# Fecal metabolites of male Swiss Webster mice mono-colonized with Anaerostipes sp. versus germ-free mice

Germ-free adult male Swiss Webster mice were colonized with a single human gut isolate of Anaerostipes, a butyrate-producing member of the Lachnospiraceae, and feces were collected nine days later. The comparison is with germ-free mice from the same cohort on the same chow. Metabolites were assigned by matching retention time and mass to a library of authentic standards, so some entries cover isomers that cannot be told apart.

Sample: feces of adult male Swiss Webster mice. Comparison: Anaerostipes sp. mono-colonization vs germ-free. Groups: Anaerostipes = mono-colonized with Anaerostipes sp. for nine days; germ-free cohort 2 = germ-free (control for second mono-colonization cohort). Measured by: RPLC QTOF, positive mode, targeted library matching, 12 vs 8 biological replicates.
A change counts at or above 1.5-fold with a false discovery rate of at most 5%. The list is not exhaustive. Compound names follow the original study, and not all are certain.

Of 110 compounds tested, 16 were higher and 9 lower in “Anaerostipes” than in “germ-free cohort 2”.

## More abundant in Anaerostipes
- Nicotinic acid or Picolinic acid: 25-fold, q=6e-13
- Aminobutyric acid: 6-fold, q=0.0002
- Riboflavin: 4.9-fold, q=0.007
- N-Acetylglutamic acid: 3.3-fold, q=0.006
- N-Acetylputrescine: 3.2-fold, q=9e-05
- Tryptophan: 2-fold, q=7e-06
- Alanine or Beta-Alanine or Sarcosine: 2-fold, q=0.03
- Proline: 1.9-fold, q=0.02
- Allo-isoleucine or Isoleucine: 1.7-fold, q=0.002
- 5-Aminopentanoic acid or Valine: 1.7-fold, q=0.001
- Phenylalanine: 1.7-fold, q=1e-05
- Choline: 1.7-fold, q=7e-06
- Cadaverine: 1.6-fold, q=0.05
- Valine: 1.6-fold, q=0.002
- Erythritol or Threitol: 1.6-fold, q=0.02
- Methionine: 1.5-fold, q=0.001

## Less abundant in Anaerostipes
- Galactitol or Mannitol: 13-fold, q=7e-06
- Rhamnose or Fucose: 11-fold, q=2e-09
- Hexosamine: 5.3-fold, q=1e-05
- AICAR: 5.2-fold, q=0.05
- Arabitol or Xylitol: 3.3-fold, q=0.02
- Glucosamine 6-phosphate: 1.9-fold, q=0.03
- 5'-Methylthioadenosine: 1.7-fold, q=0.04
- Thymidine: 1.6-fold, q=0.02
- Hypoxanthine: 1.5-fold, q=0.004

Large falls include sugar alcohols and deoxy sugars (galactitol or mannitol, rhamnose or fucose, arabitol or xylitol) and hexosamine, fitting uptake of these carbohydrates by the colonizing bacterium. Colonization lasted only nine days, and several of the increases, such as nicotinic or picolinic acid, are also seen in mice colonized with other bacteria. The twelve fecal samples come from fewer mice (at most eight per group), so some are repeat samples from the same animals.